# CELE_T26E3.4 (RWD domain-containing protein) in Caenorhabditis elegans

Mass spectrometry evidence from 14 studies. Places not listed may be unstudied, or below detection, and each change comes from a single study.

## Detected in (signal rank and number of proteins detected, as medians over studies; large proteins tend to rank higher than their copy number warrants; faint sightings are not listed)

young adult; rank 1800 of 4900 (1 study)
gonad; rank 1500 of 2700 (1 study)
whole organism; rank 2200 of 4800 (4 studies, 1900 to 2800)
whole body; rank 2500 of 5100 (4 studies, 1800 to 3400)
whole animal; rank 2800 of 5000 (3 studies, 1500 to 3400)

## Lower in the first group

tif-1A RNAi vs control RNAi at adult day 12, in whole adult Caenorhabditis elegans worms fed E. coli HT115: 8.3x (n=5)

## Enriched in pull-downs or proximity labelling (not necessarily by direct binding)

GCN-1 pull-down vs N2 control, in GFP-Trap pull-downs from Caenorhabditis elegans: quantified only in GCN-1 IP (n=3)